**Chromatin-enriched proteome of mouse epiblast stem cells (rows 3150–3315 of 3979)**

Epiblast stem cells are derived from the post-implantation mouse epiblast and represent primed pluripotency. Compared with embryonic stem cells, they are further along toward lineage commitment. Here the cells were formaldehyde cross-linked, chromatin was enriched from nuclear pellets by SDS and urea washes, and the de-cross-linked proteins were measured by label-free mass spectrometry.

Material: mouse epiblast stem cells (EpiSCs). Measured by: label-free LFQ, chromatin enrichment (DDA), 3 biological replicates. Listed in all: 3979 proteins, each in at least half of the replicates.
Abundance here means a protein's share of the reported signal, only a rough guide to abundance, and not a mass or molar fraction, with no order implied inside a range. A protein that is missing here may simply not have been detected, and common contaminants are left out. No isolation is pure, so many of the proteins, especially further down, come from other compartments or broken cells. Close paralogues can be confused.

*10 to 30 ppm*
Abl2: usual location: cytoplasm and cytoskeleton; Acot7: usual location: cytoplasm and cytosol; Acyp1; Ak1: usual location: cytoplasm; Aldh1l1: usual location: cytoplasm and cytosol; Aldh6a1: usual location: mitochondrion; Arfgef2: usual location: cytoplasm and membrane; Arhgap19; Arid5b: usual location: nucleus; Arl6ip6: usual location: nucleus; Arl8a: usual location: late endosome membrane and lysosome; Atp13a1: usual location: endoplasmic reticulum; Bcas3: usual location: nucleus and cytoplasm; Bcl9l: usual location: nucleus; Bicd2: usual location: Golgi and cytoplasm; Birc5: usual location: cytoplasm and nucleus; Bnip1: usual location: endoplasmic reticulum and mitochondrion; Bpnt1; Brwd3.
C1qbp: usual location: mitochondrion and nucleus; Cacul1; Ccdc22: usual location: endosome and cytoplasm; Ccdc77; Ccdc97: usual location: nucleus; Ccnd3: usual location: nucleus and cytoplasm; Cdc123: usual location: cytoplasm; Cdk6: usual location: cytoplasm and nucleus; Celf2: usual location: nucleus and cytoplasm; Cep135: usual location: cytoplasm and cytoskeleton; Cep97: usual location: cytoplasm and cytoskeleton; Chchd3: usual location: mitochondrion and cytoplasm; Cnot2: usual location: cytoplasm and nucleus; Cnot3: usual location: nucleus and cytoplasm; Cox4i1: usual location: mitochondrion; Crip1; Dad1: usual location: endoplasmic reticulum; Dcxr: usual location: membrane and apical cell membrane; Ddx11: usual location: nucleus and nucleolus.
Ddx3y: usual location: cytoplasm and nucleus; Dffa: usual location: cytoplasm; Dip2b: usual location: cell projection and dendrite; Dnajc21: usual location: cytoplasm and nucleus; Dock5: usual location: cytoplasm and cell membrane; Dppa2: usual location: nucleus; Dsn1: usual location: nucleus and chromosome; Dtnb: usual location: cytoplasm and postsynaptic density; Echs1: usual location: mitochondrion; Epc2: usual location: nucleus; Exo1: usual location: nucleus; Fam83d: usual location: cytoplasm and cytoskeleton; Fam98a; Fbxl18; Fndc3a: usual location: Golgi; Frem2: usual location: cell membrane; Gid8: usual location: cytoplasm and nucleus; H1-6: usual location: nucleus and chromosome; Haus8: usual location: cytoplasm and cytoskeleton.
Hdac6: usual location: cytoplasm and cytoskeleton; Ikbkg: usual location: cytoplasm and nucleus; Impa2: usual location: cytoplasm; Itpk1; Jpt1: usual location: nucleus and cytoplasm; Kif14; Klhl7: usual location: nucleus and cytoplasm; Ldlr: usual location: cell membrane and membrane; Lrch1: usual location: cytoplasm; Lsm8: usual location: nucleus; Lsr: usual location: cell membrane and cell junction; Lzts2: usual location: cytoplasm and cytoskeleton; Magi1: usual location: cytoplasm and cell membrane; Map2k3; Med30: usual location: nucleus; Msantd2; Msi1: usual location: cytoplasm and nucleus; Mtmr2: usual location: cytoplasm and early endosome membrane; Myl3/Myl1.
Nde1: usual location: cytoplasm and cytoskeleton; Nefl: usual location: cell projection and axon; Nemf: usual location: cytoplasm and cytosol; Net1: usual location: cytoplasm and nucleus; Nfxl1; Nit2: usual location: cytoplasm; Nol12: usual location: nucleus and nucleolus; Notch3: usual location: cell membrane and nucleus; Nubp2: usual location: nucleus and cytoplasm; Nudt9: usual location: mitochondrion; Optn: usual location: cytoplasm and perinuclear region; Parvb: usual location: cell junction and focal adhesion; Pcgf2: usual location: nucleus; Pef1: usual location: cytoplasm and endoplasmic reticulum; Phpt1: usual location: cytoplasm; Pltp: usual location: secreted and nucleus; Pms2: usual location: nucleus; Polr2j: usual location: nucleus; Polr3c: usual location: nucleus.
Polr3d: usual location: nucleus; Por: usual location: endoplasmic reticulum; Prpf40b: usual location: nucleus; Prps2; Ptpn1: usual location: endoplasmic reticulum; Pym1: usual location: cytoplasm and nucleus; Uncharacterized protein FLJ45252 homolog (Q6PIU9); Ashwin (Q922M7): usual location: nucleus; Rab21: usual location: endoplasmic reticulum and Golgi; Rab35: usual location: cell membrane and membrane; Rab5c: usual location: cell membrane and early endosome membrane; Rabggta; Rasa1; Rbis: usual location: nucleus and nucleolus; Rbm12b2; Reep4: usual location: endoplasmic reticulum; Rnf25: usual location: cytoplasm; Rnpc3: usual location: nucleus; Sap30: usual location: nucleus.
Scamp3: usual location: membrane; Sec63: usual location: endoplasmic reticulum; Slf2: usual location: nucleus and pml body; Smarca2: usual location: nucleus; Smg1: usual location: nucleus and cytoplasm; Smn1: usual location: nucleus and gem; Snx1: usual location: endosome membrane and Golgi; Snx6: usual location: early endosome membrane and cytoplasmic vesicle; Specc1: usual location: nucleus and membrane; Spindoc: usual location: nucleus and chromosome; Stag3: usual location: nucleus and chromosome; Stam: usual location: cytoplasm and early endosome membrane; Stk4: usual location: cytoplasm and nucleus; Strn: usual location: cytoplasm and membrane; Sumo3: usual location: cytoplasm and nucleus; Surf2; Synj1: usual location: cytoplasm and perinuclear region; Tcf12: usual location: nucleus; Tcf3.
Tcf7: usual location: nucleus; Tgif1: usual location: nucleus; Tgs1: usual location: cytoplasm and nucleus; Thap4: usual location: cytoplasm and nucleus; Tomm40: usual location: mitochondrion; Trappc3: usual location: Golgi and endoplasmic reticulum; Trim67: usual location: cytoplasm and cytoskeleton; Tuba4a: usual location: cytoplasm and cytoskeleton; Txndc12: usual location: endoplasmic reticulum; Usp22: usual location: nucleus and cytoplasm; Vps16: usual location: late endosome membrane and lysosome; Vps25: usual location: cytoplasm and endosome membrane; Vps35l: usual location: membrane and endosome; Vps52: usual location: Golgi and endosome membrane; Wdfy1: usual location: early endosome; Wdr35: usual location: cytoplasm and cytoskeleton; Wdr55: usual location: nucleus and nucleolus; Wwc2: usual location: cytoplasm and cytosol; Yes1: usual location: cell membrane and cytoplasm.
Zfp646; Zfp7; Zfp809: usual location: nucleus; Zfpl1: usual location: Golgi; Zkscan3: usual location: nucleus and cytoplasm; Znf263: usual location: nucleus; Znf414: usual location: nucleus; Znf511: usual location: nucleus; Znrd2: usual location: cytoplasm; Zwilch: usual location: chromosome and centromere.

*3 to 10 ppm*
Ccdc174: usual location: nucleus; Gins3: usual location: nucleus and chromosome; Mettl1: usual location: nucleus; Shoc2: usual location: cytoplasm and nucleus.